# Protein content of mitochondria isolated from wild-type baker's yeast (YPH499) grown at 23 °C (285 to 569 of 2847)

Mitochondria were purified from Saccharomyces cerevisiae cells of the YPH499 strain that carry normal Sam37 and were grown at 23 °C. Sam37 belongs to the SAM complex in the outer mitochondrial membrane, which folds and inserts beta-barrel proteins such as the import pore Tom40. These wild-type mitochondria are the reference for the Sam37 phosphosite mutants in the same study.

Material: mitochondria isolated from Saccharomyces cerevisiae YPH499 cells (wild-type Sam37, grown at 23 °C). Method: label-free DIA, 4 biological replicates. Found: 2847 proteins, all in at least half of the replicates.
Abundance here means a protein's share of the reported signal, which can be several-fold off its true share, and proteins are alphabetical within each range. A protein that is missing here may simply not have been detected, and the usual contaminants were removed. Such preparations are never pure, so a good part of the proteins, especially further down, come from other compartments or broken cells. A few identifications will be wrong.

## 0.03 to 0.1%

| Symbol | Description | Known location |
| --- | --- | --- |
| ADH1 | Alcohol dehydrogenase 1 | cytoplasm |
| ADH5/ADH2/ADH1 | Alcohol dehydrogenase 5 | cytoplasm |
| APE2 | Aminopeptidase 2, mitochondrial | periplasm and cytoplasm |
| APE3 | Aminopeptidase Y | vacuole |
| ATO2 | Ammonia transport outward protein 2 | cell membrane |
| ATP12 | Protein ATP12, mitochondrial | mitochondrion |
| ATP20 | ATP synthase subunit g, mitochondrial | mitochondrion |
| BOL1 | BolA-like protein 1 | mitochondrion |
| CBP6 | Cytochrome B pre-mRNA-processing protein 6 | mitochondrion |
| COX7 | Cytochrome c oxidase subunit 7, mitochondrial | mitochondrion |
| EHT1 | Medium-chain fatty acid ethyl ester synthase/esterase 2 |  |
| ERG11 | Lanosterol 14-alpha demethylase CYP51 | endoplasmic reticulum |
| FMP52 | Protein FMP52, mitochondrial | mitochondrion |
| HEM1 | 5-aminolevulinate synthase, mitochondrial | mitochondrion |
| ICP55 | Intermediate cleaving peptidase 55 | nucleus and mitochondrion |
| IFA38 | Very-long-chain 3-oxoacyl-CoA reductase | endoplasmic reticulum |
| IRC22 | Increased recombination centers protein 22 | endoplasmic reticulum |
| MAE1 | NAD-dependent malic enzyme, mitochondrial | mitochondrion |
| MRPL39 | Large ribosomal subunit protein bL33m | mitochondrion |
| MRPL44 | Large ribosomal subunit protein mL53 | mitochondrion |
| OM14 | Mitochondrial outer membrane protein OM14 | mitochondrion |
| POS5 | NADH kinase POS5, mitochondrial | mitochondrion |
| QCR8 | Cytochrome b-c1 complex subunit 8, mitochondrial | mitochondrion |
| RAS1 | Ras-like protein 1 | cell membrane |
| RDI1 | Rho GDP-dissociation inhibitor | cytoplasm |
| RPL13A/RPL13B | Large ribosomal subunit protein eL13A | cytoplasm |
| RPL34A/RPL34B | Large ribosomal subunit protein eL34A | cytoplasm |
| RPP0 | Large ribosomal subunit protein uL10 | cytoplasm |
| RPS0A/RPS0B | Small ribosomal subunit protein uS2A | cytoplasm |
| RPS19B/RPS19A | Small ribosomal subunit protein eS19B | cytoplasm |
| RPS31 | Ubiquitin-ribosomal protein eS31 fusion protein | cytoplasm and nucleus |
| RSM26 | Small ribosomal subunit protein mS42 | mitochondrion |
| RSM28 | Small ribosomal subunit protein mS46 | mitochondrion |
| SPF1 | Endoplasmic reticulum transmembrane helix translocase | endoplasmic reticulum |
| SPG1 | Stationary phase gene 1 protein | mitochondrion |
| TES1 | Peroxisomal acyl-coenzyme A thioester hydrolase 1 | peroxisome |
| TIM21 | Mitochondrial import inner membrane translocase subunit TIM21 | mitochondrion |
| VAC8 | Vacuolar protein 8 | vacuole |
| YBL059W | Uncharacterized protein YBL059W | mitochondrion |
| YLR361C-A | Uncharacterized protein YLR361C-A |  |
| YNR021W | UPF0674 endoplasmic reticulum membrane protein YNR021W | endoplasmic reticulum |
| YTA12 | Mitochondrial inner membrane m-AAA protease component YTA12 | mitochondrion |

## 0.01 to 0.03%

| Gene | Protein | Known location |
| --- | --- | --- |
| ADH2 | Alcohol dehydrogenase 2 | cytoplasm |
| ADK1 | Adenylate kinase | cytoplasm and cytosol |
| ADY2 | Accumulation of dyads protein 2 | cell membrane and vacuole |
| AIM23 | Altered inheritance of mitochondria protein 23, mitochondrial | mitochondrion |
| AIM46 | Altered inheritance of mitochondria protein 46, mitochondrial | mitochondrion |
| ARC1 | tRNA-aminoacylation cofactor ARC1 | cytoplasm |
| ARE2 | Sterol O-acyltransferase 2 | endoplasmic reticulum |
| ARG5,6 | Protein ARG5,6, mitochondrial | mitochondrion |
| ARH1 | Probable NADPH:adrenodoxin oxidoreductase, mitochondrial | mitochondrion |
| ATG44 | Mitofissin | mitochondrion and vacuole |
| ATO3 | Ammonia transport outward protein 3 | cell membrane |
| ATP10 | Mitochondrial ATPase complex subunit ATP10 | mitochondrion |
| ATP25 | ATPase synthesis protein 25, mitochondrial | mitochondrion |
| BIO2 | Biotin synthase, mitochondrial | mitochondrion |
| BNA3 | Probable kynurenine--oxoglutarate transaminase BNA3 | cytoplasm and mitochondrion |
| CAT5 | 5-demethoxyubiquinone hydroxylase, mitochondrial | mitochondrion |
| CBP3 | Protein CBP3, mitochondrial | mitochondrion |
| CHA1 | Catabolic L-serine/threonine dehydratase | mitochondrion |
| CIT2/CIT1 | Citrate synthase, peroxisomal | cytoplasm and peroxisome |
| CIT3 | Citrate synthase 3, mitochondrial | mitochondrion |
| COA6 | Cytochrome c oxidase assembly factor 6 | cytoplasm and nucleus |
| COF1 | Cofilin | cytoplasm and cytoskeleton |
| COQ1 | Hexaprenyl pyrophosphate synthase, mitochondrial | mitochondrion |
| COQ11 | MIOREX complex component 2 | mitochondrion |
| COQ5 | 2-methoxy-6-polyprenyl-1,4-benzoquinol methylase, mitochondrial | mitochondrion |
| COX11 | Cytochrome c oxidase assembly protein COX11, mitochondrial | mitochondrion |
| COX15 | Heme A synthase COX15 | mitochondrion |
| COX19 | Cytochrome c oxidase assembly protein COX19 | cytoplasm and mitochondrion |
| COX20 | Cytochrome c oxidase assembly protein COX20, mitochondrial | mitochondrion |
| COX5B/COX5A | Cytochrome c oxidase subunit 5B, mitochondrial | mitochondrion |
| CPS1 | Carboxypeptidase S | vacuole |
| CUE1 | Coupling of ubiquitin conjugation to ER degradation protein 1 | endoplasmic reticulum |
| CYB5 | Cytochrome b5 | endoplasmic reticulum and microsome membrane |
| CYC7 | Cytochrome c isoform 2 | mitochondrion |
| CYT2 | Holocytochrome-c1 synthase | mitochondrion |
| DIA4 | Serine--tRNA ligase, mitochondrial | mitochondrion |
| DUG1 | Cys-Gly metallodipeptidase DUG1 | cytoplasm and mitochondrion |
| ECM31 | 3-methyl-2-oxobutanoate hydroxymethyltransferase |  |
| EFB1 | Elongation factor 1-beta |  |
| EIS1 | Eisosome protein 1 | cytoplasmic granule and cell membrane |
| EMP24 | Endosomal protein P24B | endoplasmic reticulum and Golgi |
| ENO2 | Enolase 2 | cytoplasm |
| ERG2 | C-8 sterol isomerase ERG2 | endoplasmic reticulum |
| ERG26 | Sterol-4-alpha-carboxylate 3-dehydrogenase ERG26, decarboxylating | endoplasmic reticulum |
| ERG28 | Ergosterol biosynthetic protein 28 | endoplasmic reticulum |
| ERG9 | Squalene synthase ERG9 | endoplasmic reticulum and microsome |
| ERV1 | Mitochondrial FAD-linked sulfhydryl oxidase ERV1 | mitochondrion |
| ERV25 | Endoplasmic reticulum vesicle protein 25 | endoplasmic reticulum and Golgi |
| FAA4 | Long-chain-fatty-acid--CoA ligase 4 | lipid droplet |
| FAS1 | Fatty acid synthase subunit beta |  |
| FMC1 | ATP synthase assembly factor FMC1, mitochondrial | mitochondrion |
| FMP10 | Uncharacterized mitochondrial membrane protein FMP10 | mitochondrion |
| FMP40 | Protein adenylyltransferase SelO, mitochondrial | mitochondrion |
| FMP41 | Oxaloacetate tautomerase FMP41, mitochondrial | mitochondrion |
| FRA1 | Putative Xaa-Pro aminopeptidase FRA1 | cytoplasm |
| FYV4 | Small ribosomal subunit protein mS41 | mitochondrion |
| GEP4 | Phosphatidylglycerophosphatase GEP4, mitochondrial | mitochondrion |
| GEP7 | Genetic interactor of prohibitin 7, mitochondrial | mitochondrion |
| GLK1 | Glucokinase-1 |  |
| GLO4 | Hydroxyacylglutathione hydrolase, mitochondrial | mitochondrion |
| GLR1 | Glutathione reductase | cytoplasm and nucleus |
| GND1 | 6-phosphogluconate dehydrogenase, decarboxylating 1 | cytoplasm |
| GPI16 | GPI transamidase component GPI16 | endoplasmic reticulum |
| GPT2 | Glycerol-3-phosphate O-acyltransferase 2 | lipid droplet and endoplasmic reticulum |
| GRS1 | Glycine--tRNA ligase 1, mitochondrial | cytoplasm and mitochondrion |
| GSF2 | Glucose-signaling factor 2 | endoplasmic reticulum |
| GUP1 | Membrane-bound O-acyltransferase GUP1 | cell membrane and endoplasmic reticulum |
| HEM14 | Protoporphyrinogen oxidase | mitochondrion |
| HMG1 | 3-hydroxy-3-methylglutaryl-coenzyme A reductase 1 | endoplasmic reticulum and nucleus |
| HSC82/HSP82 | ATP-dependent molecular chaperone HSC82 | cytoplasm and mitochondrion |
| HTZ1 | Histone H2A.Z | nucleus and chromosome |
| HXK1 | Hexokinase-1 |  |
| HXT2 | High-affinity glucose transporter HXT2 | membrane |
| HYR1 | Glutathione peroxidase-like peroxiredoxin HYR1 | cytoplasm and mitochondrion |
| IDP2 | Isocitrate dehydrogenase [NADP] cytoplasmic | cytoplasm |
| IMO32 | Probable alcohol acetyltransferase | mitochondrion |
| IST2 | Increased sodium tolerance protein 2 | cell membrane |
| ISU1 | Iron sulfur cluster assembly protein 1, mitochondrial | mitochondrion |
| KRE6 | Beta-glucan synthesis-associated protein KRE6 | Golgi |
| LAP2 | Leucine aminopeptidase 2 | cytoplasm and nucleus |
| LCB1 | Serine palmitoyltransferase 1 | cytoplasm and endoplasmic reticulum |
| LEU9 | 2-isopropylmalate synthase 2, mitochondrial | mitochondrion |
| LIP2 | Octanoyltransferase, mitochondrial | mitochondrion |
| LIP5 | Lipoyl synthase, mitochondrial | mitochondrion |
| MBA1 | Inner membrane mitoribosome receptor MBA1, mitochondrial | mitochondrion |
| MCP1 | Mitochondrial adapter protein MCP1 | mitochondrion |
| MCT1 | Malonyl CoA-acyl carrier protein transacylase, mitochondrial | mitochondrion |
| MCY1 | Putative mitochondrial cysteine synthase | mitochondrion |
| MDL2 | ATP-dependent permease MDL2, mitochondrial | mitochondrion |
| MDM35 | Mitochondrial distribution and morphology protein 35 | cytoplasm and nucleus |
| MEF2 | Ribosome-releasing factor 2, mitochondrial | mitochondrion |
| MGM1 | Dynamin-like GTPase MGM1, mitochondrial | mitochondrion |
| MGR2 | Protein MGR2 | membrane |
| MIA40 | Mitochondrial intermembrane space import and assembly protein 40 | mitochondrion |
| MIC10 | MICOS complex subunit MIC10 | mitochondrion |
| MIC26 | MICOS subunit MIC26 | mitochondrion |
| MIM1 | Mitochondrial import protein 1 | mitochondrion |
| MMT2 | Mitochondrial metal transporter 2 | mitochondrion |
| MRF1 | Peptide chain release factor 1, mitochondrial | mitochondrion |
| MRH4 | ATP-dependent RNA helicase MRH4, mitochondrial | mitochondrion |
| MRP10 | Small ribosomal subunit protein mS37 | mitochondrion |
| MRP17 | Small ribosomal subunit protein bS6m | mitochondrion |
| MRP2 | Small ribosomal subunit protein uS14m | mitochondrion |
| MRP20 | Large ribosomal subunit protein uL23m | mitochondrion |
| MRP49 | Large ribosomal subunit protein mL61 | mitochondrion |
| MRPL10 | Large ribosomal subunit protein uL15m | mitochondrion |
| MRPL11 | Large ribosomal subunit protein uL10m | mitochondrion |
| MRPL15 | Large ribosomal subunit protein mL57 | mitochondrion |
| MRPL16 | Large ribosomal subunit protein uL16m | mitochondrion |
| MRPL17 | Large ribosomal subunit protein mL46 | mitochondrion |
| MRPL22 | Large ribosomal subunit protein uL22m | mitochondrion |
| MRPL23 | Large ribosomal subunit protein uL13m | mitochondrion |
| MRPL24 | Large ribosomal subunit protein bL28m | mitochondrion |
| MRPL27 | Large ribosomal subunit protein mL41 | mitochondrion |
| MRPL31 | Large ribosomal subunit protein mL60 | mitochondrion |
| MRPL32 | Large ribosomal subunit protein bL32m | mitochondrion |
| MRPL38 | Large ribosomal subunit protein uL14m | mitochondrion |
| MRPL51 | Large ribosomal subunit protein mL43 | mitochondrion |
| MRPL6 | Large ribosomal subunit protein uL6m | mitochondrion |
| MRPL7 | Large ribosomal subunit protein uL5m | mitochondrion |
| MRPL9 | Large ribosomal subunit protein uL3m | mitochondrion |
| MRPS18 | Small ribosomal subunit protein uS11m | mitochondrion |
| MRPS9 | Small ribosomal subunit protein uS9m | mitochondrion |
| MSC3 | Meiotic sister-chromatid recombination protein 3 | cell membrane |
| MSC6 | Meiotic sister-chromatid recombination protein 6, mitochondrial | mitochondrion |
| MSC7 | Putative aldehyde dehydrogenase-like protein YHR039C | endoplasmic reticulum |
| MSD1 | Aspartate--tRNA ligase, mitochondrial | mitochondrion |
| MSE1 | Glutamate--tRNA ligase, mitochondrial | mitochondrion |
| NCR1 | NPC intracellular sterol transporter 1-related protein 1 | vacuole |
| NDE2 | External NADH-ubiquinone oxidoreductase 2, mitochondrial | mitochondrion |
| NUC1 | Mitochondrial nuclease | mitochondrion |
| OLA1 | Obg-like ATPase 1 | cytoplasm |
| OLE1 | Acyl-CoA desaturase 1 | endoplasmic reticulum |
| OMA1 | Mitochondrial metalloendopeptidase OMA1 | mitochondrion |
| ORM1/ORM2 | Protein ORM1 | endoplasmic reticulum |
| OSM1 | Fumarate reductase 2 | mitochondrion |
| OST3 | Dolichyl-diphosphooligosaccharide--protein glycosyltransferase subunit 3 | endoplasmic reticulum |
| OXA1 | Mitochondrial inner membrane protein OXA1 | mitochondrion |
| PAA1 | Polyamine N-acetyltransferase 1 | cytoplasm |
| PAM16 | Mitochondrial import inner membrane translocase subunit TIM16 | mitochondrion |
| PAM18 | Mitochondrial import inner membrane translocase subunit TIM14 | mitochondrion |
| PBP1 | PAB1-binding protein 1 | cytoplasm and nucleus |
| PDC1 | Pyruvate decarboxylase isozyme 1 | cytoplasm and nucleus |
| PDR5 | Pleiotropic ABC efflux transporter of multiple drugs | cell membrane |
| PEP1 | Vacuolar protein sorting/targeting protein VPS10 | Golgi and prevacuolar compartment membrane |
| PET127 | Putative mitochondrial translation system component PET127 | mitochondrion |
| PEX11 | Peroxisomal membrane protein PMP27 | peroxisome |
| PMA2 | Plasma membrane ATPase 2 | cell membrane |
| PMC1 | Calcium-transporting ATPase 2 | vacuole |
| PMT1 | Dolichyl-phosphate-mannose--protein mannosyltransferase 1 | endoplasmic reticulum |
| PMT2 | Dolichyl-phosphate-mannose--protein mannosyltransferase 2 | endoplasmic reticulum |
| PSD1 | Phosphatidylserine decarboxylase proenzyme 1, mitochondrial | mitochondrion and lipid droplet |
| PSG1 | PMA1 stabilization in the Golgi protein 1 | Golgi and cytoplasmic vesicle |
| PTC5 | [Pyruvate dehydrogenase [acetyl-transferring]]-phosphatase 1, mitochondrial | mitochondrion |
| PTC7 | Protein phosphatase 2C homolog 7, mitochondrial | mitochondrion |
| PTR2 | Peptide transporter PTR2 | membrane |
| QCR10 | Cytochrome b-c1 complex subunit 10, mitochondrial | mitochondrion |
| RAS2 | Ras-like protein 2 | cell membrane |
| RCF1 | Respiratory supercomplex factor 1, mitochondrial | mitochondrion |
| RCF2 | Respiratory supercomplex factor 2, mitochondrial | mitochondrion |
| REX2 | Oligoribonuclease, mitochondrial | mitochondrion |
| RFS1 | Protein RFS1 | cytoplasm and membrane raft |
| RHO3 | GTP-binding protein RHO3 | cell membrane |
| RIM2 | Mitochondrial pyrimidine nucleotide transporter RIM2 | mitochondrion |
| RMD9 | RNA-binding protein RMD9, mitochondrial | mitochondrion |
| RPL11B/RPL11A | Large ribosomal subunit protein uL5B | cytoplasm and nucleus |
| RPL17B/RPL17A | Large ribosomal subunit protein uL22B | cytoplasm |
| RPL18A | Ribosomal 60S subunit protein L18B |  |
| RPL1A | Ribosomal 60S subunit protein L1B |  |
| RPL26B | Large ribosomal subunit protein uL24B | cytoplasm |
| RPL28 | Large ribosomal subunit protein uL15 | cytoplasm |
| RPL2A | Ribosomal 60S subunit protein L2A |  |
| RPL3 | Large ribosomal subunit protein uL3 | cytoplasm |
| RPL32 | Large ribosomal subunit protein eL32 | cytoplasm |
| RPL39 | Large ribosomal subunit protein eL39 | cytoplasm |
| RPL8A/RPL8B | Large ribosomal subunit protein eL8A | cytoplasm |
| RPS13 | Small ribosomal subunit protein uS15 | cytoplasm |
| RPS16A | Protein component of the small (40S) ribosomal subunit |  |
| RPS20 | Small ribosomal subunit protein uS10 | cytoplasm |
| RPS23A | Ribosomal protein 28 (rp28) of the small (40S) ribosomal subunit |  |
| RPS24A | Protein component of the small (40S) ribosomal subunit |  |
| RPS29A | Small ribosomal subunit protein uS14A | cytoplasm |
| RPS29B | Small ribosomal subunit protein uS14B | cytoplasm |
| RPS6A | Protein component of the small (40S) ribosomal subunit |  |
| RRF1 | Ribosome-recycling factor, mitochondrial | mitochondrion |
| RSM22 | Ribosome assembly protein RSM22, mitochondrial | mitochondrion |
| RSR1 | Ras-related protein RSR1 | cell membrane |
| RTC6 | Large ribosomal subunit protein bL36m | mitochondrion |
| SAC1 | Phosphatidylinositol-3-phosphatase SAC1 | endoplasmic reticulum and Golgi |
| SAM35 | Sorting assembly machinery 35 kDa subunit | mitochondrion |
| SAM50 | Sorting assembly machinery 50 kDa subunit | mitochondrion |
| SCO1 | Protein SCO1, mitochondrial | mitochondrion |
| SDH4 | Succinate dehydrogenase [ubiquinone] cytochrome b small subunit, mitochondrial | mitochondrion |
| SDH5 | Succinate dehydrogenase assembly factor 2, mitochondrial | mitochondrion |
| SDH7 | Succinate dehydrogenase assembly factor 3, mitochondrial | mitochondrion |
| SEC17 | Alpha-soluble NSF attachment protein | membrane |
| SEC4 | Ras-related protein SEC4 | cytoplasmic vesicle and secretory vesicle membrane |
| SEC63 | Protein translocation protein SEC63 | endoplasmic reticulum and nucleus |
| SEC72 | Translocation protein SEC72 | cytoplasm |
| SEG2 | Eisosome protein SEG2 | cell membrane |
| SFH5 | Phosphatidylinositol transfer protein SFH5 | cytoplasm and endoplasmic reticulum |
| SHY1 | Cytochrome oxidase assembly protein SHY1 | mitochondrion |
| SLC1 | 1-acyl-sn-glycerol-3-phosphate acyltransferase | lipid droplet |
| SMC3 | Structural maintenance of chromosomes protein 3 | nucleus and chromosome |
| SSA1/SSA2 | Heat shock protein SSA1 | cytoplasm and secreted |
| SSO1 | Protein SSO1 | membrane |
| SSQ1 | Iron-sulfur cluster biogenesis chaperone, mitochondrial | mitochondrion |
| SSS1 | Protein transport protein SSS1 | endoplasmic reticulum |
| STE24 | CAAX prenyl protease 1 | endoplasmic reticulum |
| SWS2 | Small ribosomal subunit protein uS13m | mitochondrion |
| TAZ1 | Tafazzin | mitochondrion |
| TCD2 | tRNA threonylcarbamoyladenosine dehydratase 2 | mitochondrion |
| TIM54 | Mitochondrial import inner membrane translocase subunit TIM54 | mitochondrion |
| TOM7 | Mitochondrial import receptor subunit TOM7 | mitochondrion |
| TOM71 | Protein TOM71 | mitochondrion |
| TPO3 | Polyamine transporter 3 | cell membrane |
| TUM1 | Thiosulfate sulfurtransferase TUM1 | mitochondrion and cytoplasm |
| UTR2 | Congo red hypersensitive protein 2 | secreted and cell wall |
| VAS1 | Valine--tRNA ligase, mitochondrial | cytoplasm and mitochondrion |
| VMA6 | V-type proton ATPase subunit d | vacuole |
| VPS1 | Vacuolar protein sorting-associated protein 1 | cytoplasm and cytoskeleton |
| WBP1 | Dolichyl-diphosphooligosaccharide--protein glycosyltransferase subunit WBP1 | endoplasmic reticulum |
| YBR255C-A | Uncharacterized protein YBR255C-A | membrane |
| YCK1 | Casein kinase I homolog 1 | cell membrane and mitochondrion |
| YDL012C | Lipid-anchored protein YDL012C | cell membrane |
| YDR061W | Uncharacterized ABC transporter ATP-binding protein YDR061W | mitochondrion |
| YET1 | Endoplasmic reticulum transmembrane protein 1 | endoplasmic reticulum |
| YET3 | Endoplasmic reticulum transmembrane protein 3 | endoplasmic reticulum |
| YGL041W-A | Uncharacterized protein YGL041W-A, mitochondrial | mitochondrion |
| YGR266W | Uncharacterized protein YGR266W |  |
| YIL108W | Putative zinc metalloproteinase YIL108W | cytoplasm |
| YKL187C | Uncharacterized protein YKL187C | mitochondrion |
| YLH47 | LETM1 domain-containing protein YLH47, mitochondrial | mitochondrion |
| YLR326W | Uncharacterized membrane protein YLR326W | membrane |
| YMC1 | Mitochondrial glycine transporter YMC1 | mitochondrion |
| YNL208W | Uncharacterized protein YNL208W | mitochondrion |
| YNR040W | Uncharacterized protein YNR040W |  |
| YOR131C | Uncharacterized hydrolase YOR131C | cytoplasm and nucleus |
| YPQ1 | Vacuolar lysine transporter YPQ1 | vacuole |
| YPR063C | Uncharacterized protein YPR063C | endoplasmic reticulum |
| ZEO1 | Protein ZEO1 | cell membrane |
| ZIM17 | Mitochondrial protein import protein ZIM17 | mitochondrion |
| ZTA1 | Probable quinone oxidoreductase |  |